Title: Proteome of liver from diet-induced obese wild-type male mice (rows 1–345 of 4840)

Livers were taken from adult male C57BL/6J mice fed a high-fat, high-sucrose diet for a long period to induce obesity and insulin resistance. These animals were the wild-type controls in a study of inceptor, a receptor that ends insulin and IGF1 receptor signalling. Whole tissue was lysed and measured by label-free data-independent mass spectrometry.

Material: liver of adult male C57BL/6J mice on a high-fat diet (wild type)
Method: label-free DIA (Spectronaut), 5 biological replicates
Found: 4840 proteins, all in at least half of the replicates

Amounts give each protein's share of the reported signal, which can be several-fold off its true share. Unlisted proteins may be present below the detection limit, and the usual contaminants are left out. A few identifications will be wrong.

Hbb-bs (GLOBIN domain-containing protein): 6.6%; Fabp1 (Fatty acid-binding protein, liver): 6.1%; Hbb-b1 (Hemoglobin subunit beta-1): 5.5%; Hba (Hemoglobin subunit alpha): 3.8%; Gsta3 (Glutathione S-transferase A3): 2.2%; Hba-a1 (Isoform of P01942, GLOBIN domain-containing protein): 1.6%; Dbi (Acyl-CoA-binding protein): 1.5%; Sod1 (Superoxide dismutase [Cu-Zn]): 1.2%; Arg1 (Arginase-1): 1%; Acat2 (Acetyl-CoA acetyltransferase, cytosolic): 0.94%; Aldh2 (Aldehyde dehydrogenase, mitochondrial): 0.87%; Scp2 (Sterol carrier protein 2): 0.87%; Glud1 (Glutamate dehydrogenase 1, mitochondrial): 0.82%; Ca3 (Carbonic anhydrase 3): 0.79%; Alb (Albumin): 0.76%; Hspe1 (10 kDa heat shock protein, mitochondrial): 0.73%; Atp5f1b (ATP synthase F(1) complex catalytic subunit beta, mitochondrial): 0.67%; Aldh4a1 (Delta-1-pyrroline-5-carboxylate dehydrogenase, mitochondrial): 0.6%; Eef1a1 (Elongation factor 1-alpha 1): 0.58%; Aldh1a1 (Aldehyde dehydrogenase 1A1): 0.56%; Ces3b (Carboxylesterase 3B): 0.55%; Prdx5 (Peroxiredoxin-5, mitochondrial): 0.51%; Txn (Thioredoxin): 0.5%; H2ac4/H2ac6/H2ac7/… (Histone H2A type 1-B): 0.48%; Suclg1 (Succinate--CoA ligase [ADP/GDP-forming] subunit alpha, mitochondrial): 0.47%; Cyb5a (Isoform of P56395, Cytochrome b5): 0.46%; Mat1a (S-adenosylmethionine synthase isoform type-1): 0.44%; Gnmt (Glycine N-methyltransferase): 0.43%; Aldob (Fructose-bisphosphate aldolase B): 0.43%; Actg1 (Actin, cytoplasmic 2): 0.42%.
Glul (Glutamine synthetase): 0.41%; Mgst1 (Microsomal glutathione S-transferase 1): 0.4%; Uox (Uricase): 0.39%; Sult2a8 (Sulfotransferase 2A8): 0.38%; Aldh1l1 (Cytosolic 10-formyltetrahydrofolate dehydrogenase): 0.38%; Cps1 (Carbamoyl-phosphate synthase [ammonia], mitochondrial): 0.36%; Gpx1 (Glutathione peroxidase 1): 0.36%; Atp5f1a (ATP synthase F(1) complex subunit alpha, mitochondrial): 0.33%; Hmgcs2 (Hydroxymethylglutaryl-CoA synthase, mitochondrial): 0.32%; Slc25a5 (ADP/ATP translocase 2): 0.31%; P4hb (Protein disulfide-isomerase): 0.3%; Bhmt (Betaine--homocysteine S-methyltransferase 1): 0.3%; Fah (Fumarylacetoacetase): 0.3%; Cycs (Cytochrome c, somatic): 0.3%; Adh1 (Alcohol dehydrogenase 1): 0.29%; Idh1 (Isocitrate dehydrogenase [NADP] cytoplasmic): 0.29%; Gapdh (Glyceraldehyde-3-phosphate dehydrogenase): 0.29%; Glo1 (Lactoylglutathione lyase): 0.29%; Ldha (L-lactate dehydrogenase A chain): 0.27%; Cat (Catalase): 0.26%; Eif5a (Eukaryotic translation initiation factor 5A-1): 0.25%; Ndufa4 (Cytochrome c oxidase subunit NDUFA4): 0.25%; Ppia (Peptidyl-prolyl cis-trans isomerase A): 0.25%; Atp5pd (ATP synthase peripheral stalk subunit d, mitochondrial): 0.25%; Ass1 (Argininosuccinate synthase): 0.24%; Hspa5 (Endoplasmic reticulum chaperone BiP): 0.24%; Rpl7a (Large ribosomal subunit protein eL8): 0.23%; Qdpr (Dihydropteridine reductase): 0.22%; Otc (Ornithine transcarbamylase, mitochondrial): 0.22%; Gstz1 (Isoform of Q9WVL0, Maleylacetoacetate isomerase): 0.21%.
Fbp1 (Fructose-1,6-bisphosphatase 1): 0.21%; Pah (Phenylalanine-4-hydroxylase): 0.2%; Ahcy (Adenosylhomocysteinase): 0.2%; Ephx2 (Bifunctional epoxide hydrolase 2): 0.2%; Acaa2 (3-ketoacyl-CoA thiolase, mitochondrial): 0.19%; Mup1 (Major urinary protein 1): 0.19%; Selenbp1 (Methanethiol oxidase): 0.19%; Selenbp2 (Selenium-binding protein 2): 0.18%; Hsp90ab1 (Heat shock protein HSP 90-beta): 0.18%; Akr1c6 (Estradiol 17 beta-dehydrogenase 5): 0.17%; Acaa1a (3-ketoacyl-CoA thiolase A, peroxisomal): 0.17%; Tpi1 (Triosephosphate isomerase): 0.17%; Baat (Bile acid-CoA:amino acid N-acyltransferase): 0.17%; Acadm (Medium-chain specific acyl-CoA dehydrogenase, mitochondrial): 0.17%; Pdia4 (Protein disulfide-isomerase A4): 0.17%; Atp5po (ATP synthase peripheral stalk subunit OSCP, mitochondrial): 0.17%; Gm4952 (Glycine N-acyltransferase-like protein): 0.16%; H2bc18 (Histone H2B type 2-B): 0.16%; Cox6a1 (Cytochrome c oxidase subunit 6A1, mitochondrial): 0.15%; Rida (2-iminobutanoate/2-iminopropanoate deaminase): 0.15%; Tkt (Transketolase): 0.15%; Hspd1 (60 kDa heat shock protein, mitochondrial): 0.15%; Ugt1a5 (UDP-glucuronosyltransferase): 0.15%; Prdx6 (Isoform of O08709, Peroxiredoxin-6): 0.15%; Sord (Sorbitol dehydrogenase): 0.14%; Hpd (4-hydroxyphenylpyruvate dioxygenase): 0.14%; Recql5 (ATP-dependent DNA helicase Q5): 0.14%; Hint1 (Adenosine 5'-monophosphoramidase HINT1): 0.14%; Rps4x (Small ribosomal subunit protein eS4): 0.14%; Ddah1 (N(G),N(G)-dimethylarginine dimethylaminohydrolase 1): 0.14%.
Prdx1 (Peroxiredoxin-1): 0.14%; Pdia3 (Protein disulfide-isomerase A3): 0.14%; Xaf1 (XIAP-associated factor 1): 0.14%; Prune2 (Protein prune homolog 2): 0.14%; Oat (Ornithine aminotransferase, mitochondrial): 0.14%; Mthfd1 (C-1-tetrahydrofolate synthase, cytoplasmic): 0.13%; Igkc (Immunoglobulin kappa constant): 0.13%; Tuba4a (Tubulin alpha-4A chain): 0.13%; Akr1c13 (Aldo-keto reductase family 1 member C13): 0.13%; Mdh1 (Malate dehydrogenase, cytoplasmic): 0.13%; Ces1d (Carboxylesterase 1D): 0.13%; Sec14l2 (SEC14-like protein 2): 0.12%; Atp1a3 (Sodium/potassium-transporting ATPase subunit alpha-3): 0.12%; Eci1 (Enoyl-CoA delta isomerase 1, mitochondrial): 0.12%; Cyp2c50 (Cytochrome P450 2C50): 0.12%; Gpd1 (Glycerol-3-phosphate dehydrogenase [NAD(+)], cytoplasmic): 0.12%; Ca2 (Carbonic anhydrase 2): 0.12%; Arhgef6 (Rho guanine nucleotide exchange factor 6): 0.12%; Qprt (Nicotinate-nucleotide pyrophosphorylase [carboxylating]): 0.12%; Cox6b1 (Cytochrome c oxidase subunit 6B1): 0.12%; Rpl12 (Large ribosomal subunit protein uL11): 0.12%; Mettl26 (Methyltransferase-like 26): 0.12%; Ces1f (Carboxylesterase 1F): 0.12%; Nme2 (Nucleoside diphosphate kinase B): 0.11%; Eef1d (Isoform of P57776, Elongation factor 1-delta): 0.11%; Hsp90b1 (Endoplasmin): 0.11%; Tkfc (Triokinase/FMN cyclase): 0.11%; Gstp1 (Glutathione S-transferase P 1): 0.11%; Rpl10 (Large ribosomal subunit protein uL16): 0.11%; Ndufa7 (NADH dehydrogenase [ubiquinone] 1 alpha subcomplex subunit 7): 0.11%.
Acads (Short-chain specific acyl-CoA dehydrogenase, mitochondrial): 0.11%; Lactb2 (Endoribonuclease LACTB2): 0.11%; Txndc17 (Thioredoxin domain-containing protein 17): 0.11%; Etfb (Electron transfer flavoprotein subunit beta): 0.11%; Calr (Calreticulin): 0.1%; Slc25a3 (Solute carrier family 25 member 3): 0.1%; Abhd14b (Isoform of Q8VCR7, AB hydrolase-1 domain-containing protein): 0.1%; Rps27a (Ubiquitin-ribosomal protein eS31 fusion protein): 0.1%; Pgk1 (Phosphoglycerate kinase 1): 0.1%; Mif (Macrophage migration inhibitory factor): 0.1%; Fasn (Fatty acid synthase): 0.1%; Gstt1 (Glutathione S-transferase theta-1): 0.1%; Hal (Histidine ammonia-lyase): 0.1%; Mdh2 (Malate dehydrogenase, mitochondrial): 0.1%; Cisd1 (CDGSH iron-sulfur domain-containing protein 1): 0.1%; Rpl29 (Large ribosomal subunit protein eL29): 0.1%; Rps9 (Small ribosomal subunit protein uS4): 0.099%; Fh (Fumarate hydratase, mitochondrial): 0.099%; Acat1 (Acetyl-CoA acetyltransferase, mitochondrial): 0.097%; Ndufv1 (NADH dehydrogenase [ubiquinone] flavoprotein 1, mitochondrial): 0.097%; Akr1c14 (Aldo_ket_red domain-containing protein): 0.095%; Ttc36 (Tetratricopeptide repeat protein 36): 0.095%; Cth (Cystathionine gamma-lyase): 0.094%; Spr (Isoform of Q64105, Sepiapterin reductase): 0.094%; Sytl2 (Synaptotagmin-like protein 2): 0.094%; Got2 (Aspartate aminotransferase, mitochondrial): 0.093%; Aco2 (Aconitate hydratase, mitochondrial): 0.093%; Cnpy2 (Protein canopy homolog 2): 0.091%; Rps23 (Small ribosomal subunit protein uS12): 0.091%; Rps29 (Small ribosomal subunit protein uS14): 0.091%.
Uqcrc1 (Cytochrome b-c1 complex subunit 1, mitochondrial): 0.09%; Gstm2 (Glutathione S-transferase Mu 2): 0.09%; Hnrnpa3 (Heterogeneous nuclear ribonucleoprotein A3): 0.09%; Pgam1 (Phosphoglycerate mutase 1): 0.088%; Ces3a (Carboxylesterase 3A): 0.088%; Aldh3a2 (Aldehyde dehydrogenase family 3 member A2): 0.088%; Rpl18 (Large ribosomal subunit protein eL18): 0.088%; H1-4 (Histone H1.4): 0.087%; Fdx1 (Adrenodoxin, mitochondrial): 0.087%; Cox6c (Cytochrome c oxidase subunit 6C): 0.086%; Rgn (Regucalcin): 0.085%; Gsto1 (Glutathione S-transferase omega-1): 0.084%; Akr1a1 (Aldo-keto reductase family 1 member A1): 0.084%; Uroc1 (Urocanate hydratase): 0.084%; Cyp2e1 (Cytochrome P450 2E1): 0.083%; Slc25a13 (Electrogenic aspartate/glutamate antiporter SLC25A13, mitochondrial): 0.082%; Ssr1 (Translocon-associated protein subunit alpha): 0.082%; Hnrnpa2b1 (Heterogeneous nuclear ribonucleoproteins A2/B1): 0.081%; Sdhb (Succinate dehydrogenase [ubiquinone] iron-sulfur subunit, mitochondrial): 0.08%; Lap3 (Cytosol aminopeptidase): 0.079%; Cyp2c29 (Cytochrome P450 2C29): 0.079%; Etfdh (Electron transfer flavoprotein-ubiquinone oxidoreductase, mitochondrial): 0.079%; Rpl26 (Large ribosomal subunit protein uL24): 0.078%; Eno1 (Alpha-enolase): 0.077%; Rplp2 (Large ribosomal subunit protein P2): 0.077%; Inmt (Indolethylamine N-methyltransferase): 0.076%; Echs1 (Enoyl-CoA hydratase, mitochondrial): 0.075%; Decr1 (2,4-dienoyl-CoA reductase [(3E)-enoyl-CoA-producing], mitochondrial): 0.074%; H4c1 (Histone H4): 0.074%; Serpina1a (Alpha-1-antitrypsin 1-1): 0.074%.
Ugt2b5 (Isoform of P17717, UDP-glucuronosyltransferase): 0.074%; Cbr1 (Carbonyl reductase [NADPH] 1): 0.073%; Pcx (Isoform of Q05920, Pyruvate carboxylase): 0.073%; Hspa8 (Heat shock cognate 71 kDa protein): 0.073%; Lrrc59 (Leucine-rich repeat-containing protein 59): 0.073%; Agxt2 (Alanine--glyoxylate aminotransferase 2, mitochondrial): 0.073%; Sult1a1 (Isoform of P52840, Sulfotransferase): 0.072%; Nme1 (Nucleoside diphosphate kinase A): 0.072%; H2bc7 (Histone H2B type 1-F/J/L): 0.072%; Hdhd3 (Haloacid dehalogenase-like hydrolase domain-containing protein 3): 0.072%; Aldh1a7 (Aldehyde dehydrogenase, cytosolic 1): 0.071%; Hibadh (3-hydroxyisobutyrate dehydrogenase, mitochondrial): 0.07%; Pabpc1 (Polyadenylate-binding protein 1): 0.07%; Cox5a (Cytochrome c oxidase subunit 5A, mitochondrial): 0.069%; Etfa (Electron transfer flavoprotein subunit alpha, mitochondrial): 0.069%; Aadac (Arylacetamide deacetylase): 0.069%; Aldh7a1 (Alpha-aminoadipic semialdehyde dehydrogenase): 0.068%; Ethe1 (Persulfide dioxygenase ETHE1, mitochondrial): 0.068%; Sardh (Sarcosine dehydrogenase, mitochondrial): 0.067%; Rpn1 (Dolichyl-diphosphooligosaccharide--protein glycosyltransferase subunit 1): 0.066%; Hgd (Homogentisate 1,2-dioxygenase): 0.066%; Acsm1 (Acyl-coenzyme A synthetase ACSM1, mitochondrial): 0.066%; Apoa2 (Apolipoprotein A-II): 0.066%; Khk (Isoform of P97328, Ketohexokinase): 0.066%; Atp5f1c (ATP synthase F(1) complex subunit gamma, mitochondrial): 0.065%; Aspdh (Aspartate dehydrogenase domain-containing protein): 0.065%; Rps12 (Small ribosomal subunit protein eS12): 0.062%; Mup20 (Major urinary protein 20): 0.062%; Ndufv2 (NADH dehydrogenase [ubiquinone] flavoprotein 2, mitochondrial): 0.061%; Hspa9 (Stress-70 protein, mitochondrial): 0.06%.
Rpl10a (Isoform of P53026, Ribosomal protein): 0.06%; Rps3a (Small ribosomal subunit protein eS1): 0.06%; Uqcrb (Cytochrome b-c1 complex subunit 7): 0.06%; Elovl2 (Very long chain fatty acid elongase 2): 0.06%; Atox1 (Copper transport protein ATOX1): 0.06%; Ftl1 (Isoform of P29391, Ferritin): 0.06%; Pipox (Peroxisomal sarcosine oxidase): 0.059%; H1-3 (Histone H1.3): 0.059%; Cryz (Quinone oxidoreductase): 0.058%; Aco1 (Cytoplasmic aconitate hydratase): 0.058%; Pgrmc1 (Membrane-associated progesterone receptor component 1): 0.058%; Ndufv3 (Isoform of Q8BK30, Complex I-9kD): 0.057%; Hnrnpd (Heterogeneous nuclear ribonucleoprotein D0): 0.057%; Cep350 (Centrosome-associated protein 350): 0.056%; Glyat (Glycine N-acyltransferase): 0.056%; Rpl5 (Large ribosomal subunit protein uL18): 0.056%; Txn2 (Thioredoxin, mitochondrial): 0.055%; Pebp1 (Phosphatidylethanolamine-binding protein 1): 0.055%; Asl (Argininosuccinate lyase): 0.055%; Crip2 (Cysteine-rich protein 2): 0.055%; Tubb4b (Tubulin beta-4B chain): 0.054%; Nqo2 (Ribosyldihydronicotinamide dehydrogenase [quinone]): 0.054%; Acadl (Isoform of P51174, Long-chain specific acyl-CoA dehydrogenase, mitochondrial): 0.054%; Slco1a1 (Solute carrier organic anion transporter family member 1A1): 0.053%; Suclg2 (Succinate--CoA ligase [GDP-forming] subunit beta, mitochondrial): 0.053%; Sod2 (Superoxide dismutase [Mn], mitochondrial): 0.053%; Sds (L-serine dehydratase/L-threonine deaminase): 0.053%; Por (NADPH--cytochrome P450 reductase): 0.053%; Ndufa8 (NADH dehydrogenase [ubiquinone] 1 alpha subcomplex subunit 8): 0.053%; Ptms (Parathymosin): 0.053%.
Pgm1 (Phosphoglucomutase-1): 0.052%; Rps20 (Small ribosomal subunit protein uS10): 0.052%; Rps6 (Small ribosomal subunit protein eS6): 0.052%; Hnrnpab (Heterogeneous nuclear ribonucleoprotein A/B): 0.052%; Shmt1 (Serine hydroxymethyltransferase, cytosolic): 0.052%; Pklr (Isoform of P53657, Pyruvate kinase): 0.052%; Pnpo (Pyridoxine-5'-phosphate oxidase): 0.051%; Mttp (Microsomal triglyceride transfer protein large subunit): 0.051%; Cyp2a12 (Cytochrome P450 2A12): 0.051%; Rpl21 (Large ribosomal subunit protein eL21): 0.051%; Lypla1 (Acyl-protein thioesterase 1): 0.051%; Ndufa12 (NADH dehydrogenase [ubiquinone] 1 alpha subcomplex subunit 12): 0.05%; Atic (Bifunctional purine biosynthesis protein ATIC): 0.05%; Txndc5 (Thioredoxin domain-containing protein 5): 0.05%; Fau (Ubiquitin-like FUBI-ribosomal protein eS30 fusion protein): 0.05%; Dhfr (Dihydrofolate reductase): 0.05%; Atp5mg (ATP synthase F(0) complex subunit g, mitochondrial): 0.05%; Ppa1 (Inorganic pyrophosphatase): 0.05%; Ugp2 (UTP--glucose-1-phosphate uridylyltransferase): 0.05%; Hint2 (Adenosine 5'-monophosphoramidase HINT2): 0.05%; Hmgb1 (High mobility group protein B1): 0.05%; Rpl17 (Large ribosomal subunit protein uL22): 0.05%; Tf (Serotransferrin): 0.049%; Hoga1 (4-hydroxy-2-oxoglutarate aldolase, mitochondrial): 0.049%; Abcd3 (ATP-binding cassette sub-family D member 3): 0.049%; MGI:1918234 (Ester hydrolase C11orf54 homolog): 0.048%; Atp5pb (ATP synthase peripheral stalk subunit b, mitochondrial): 0.048%; Echdc3 (Enoyl-CoA hydratase domain-containing protein 3, mitochondrial): 0.048%; Acad11 (Acyl-CoA dehydrogenase family member 11): 0.048%; Rps18 (Small ribosomal subunit protein uS13): 0.048%.
Dnajc11 (DnaJ homolog subfamily C member 11): 0.047%; Ak2 (Adenylate kinase 2, mitochondrial): 0.047%; Arpc1b (Actin-related protein 2/3 complex subunit 1B): 0.047%; Plin2 (Perilipin-2): 0.047%; Anxa5 (Annexin A5): 0.047%; Gck (Hexokinase-4): 0.046%; Tuba3a (Tubulin alpha-3 chain): 0.046%; Rps15 (Small ribosomal subunit protein uS19): 0.046%; Fga (Fibrinogen alpha chain): 0.045%; H2az1/H2az2 (Histone H2A.Z): 0.045%; Adh5 (Alcohol dehydrogenase class-3): 0.045%; Eno2 (Gamma-enolase): 0.045%; Fgb (Fibrinogen beta chain): 0.045%; Tmem30a (Cell cycle control protein 50A): 0.045%; Gys2 (Glycogen [starch] synthase, liver): 0.044%; Pnp (Purine nucleoside phosphorylase): 0.044%; Acox1 (Peroxisomal acyl-coenzyme A oxidase 1): 0.044%; Cct4 (T-complex protein 1 subunit delta): 0.044%; Uqcrfs1 (Cytochrome b-c1 complex subunit Rieske, mitochondrial): 0.044%; Set (Protein SET): 0.044%; Gulo (L-gulonolactone oxidase): 0.044%; Ddt (D-dopachrome decarboxylase): 0.043%; Pbld1 (Phenazine biosynthesis-like domain-containing protein 1): 0.043%; Cmpk1 (UMP-CMP kinase): 0.043%; Maob (Amine oxidase [flavin-containing] B): 0.043%; Rpl15 (Large ribosomal subunit protein eL15): 0.043%; Park7 (Parkinson disease protein 7 homolog): 0.043%; B2m (Beta-2-microglobulin): 0.043%; Atp5f1e (ATP synthase F(1) complex subunit epsilon, mitochondrial): 0.042%; Ube2l3 (Ubiquitin-conjugating enzyme E2 L3): 0.042%.
Aldh6a1 (Methylmalonate-semialdehyde/malonate-semialdehyde dehydrogenase [acylating], mitochondrial): 0.042%; Atp5me (ATP synthase F(0) complex subunit e, mitochondrial): 0.041%; Rhoa (Transforming protein RhoA): 0.041%; Ndrg2 (Protein NDRG2): 0.041%; Clpp (ATP-dependent Clp protease proteolytic subunit, mitochondrial): 0.041%; Btf3 (Transcription factor BTF3): 0.041%; Ttc39c (Tetratricopeptide repeat protein 39C): 0.041%; Gckr (Glucokinase regulatory protein): 0.04%; Ehhadh (Peroxisomal bifunctional enzyme): 0.04%; Snd1 (Staphylococcal nuclease domain-containing protein 1): 0.04%; C1qbp (Isoform of O35658, Complement component 1 Q subcomponent-binding protein, mitochondrial): 0.04%; Ulk1 (Serine/threonine-protein kinase ULK1): 0.04%; Mtco1 (Cytochrome c oxidase subunit 1): 0.04%; Cox4i1 (Cytochrome c oxidase subunit 4 isoform 1, mitochondrial): 0.04%; Scd1 (Acyl-CoA desaturase 1): 0.04%; Hsd17b11 (Estradiol 17-beta-dehydrogenase 11): 0.04%; Manf (Mesencephalic astrocyte-derived neurotrophic factor): 0.04%; Got1 (Aspartate aminotransferase, cytoplasmic): 0.04%; Rpl23 (Large ribosomal subunit protein uL14): 0.039%; Rps25 (Small ribosomal subunit protein eS25): 0.039%; Agmat (Guanidino acid hydrolase, mitochondrial): 0.039%; Ces2g (Carboxylic ester hydrolase): 0.039%; Ndufs5 (NADH dehydrogenase [ubiquinone] iron-sulfur protein 5): 0.039%; Eef1b (Elongation factor 1-beta): 0.038%; Snca (Alpha-synuclein): 0.038%; Krt18 (Keratin, type I cytoskeletal 18): 0.038%; Slc22a27 (Solute carrier family 22 member 27): 0.038%; Atp1a1 (Sodium/potassium-transporting ATPase subunit alpha-1): 0.038%; Bag3 (BAG family molecular chaperone regulator 3): 0.038%; Rpl18a (Large ribosomal subunit protein eL20): 0.037%.
Rab1b (Ras-related protein Rab-1B): 0.037%; Reep6 (Receptor expression-enhancing protein 6): 0.037%; Acss2 (Acetyl-coenzyme A synthetase, cytoplasmic): 0.037%; Cct2 (T-complex protein 1 subunit beta): 0.037%; Akr7a2 (Aflatoxin B1 aldehyde reductase member 2): 0.037%; Gstk1 (Glutathione S-transferase kappa 1): 0.037%; Fth1 (Ferritin heavy chain): 0.037%; Gatd3 (Glutamine amidotransferase-like class 1 domain-containing protein 3, mitochondrial): 0.036%; Rps19 (Small ribosomal subunit protein eS19): 0.036%; Serbp1 (SERPINE1 mRNA-binding protein 1): 0.036%; Abcb11 (Bile salt export pump): 0.036%; Hbb-b2 (Hemoglobin subunit beta-2): 0.036%; Mup3 (Isoform of P04939, Lipocln_cytosolic_FA-bd_dom domain-containing protein): 0.036%; Mtatp8 (ATP synthase F(0) complex subunit 8): 0.036%; Hnrnpl (Isoform of Q8R081, Heterogeneous nuclear ribonucleoprotein L): 0.036%.

Urea-cycle enzymes (Arg1, Cps1), methionine-cycle enzymes (Mat1a, Gnmt, Bhmt) and lipid-handling proteins such as Fabp1, Scp2 and Dbi rank high, as expected for hepatocytes. The haemoglobin chains near the top come from blood held in the liver.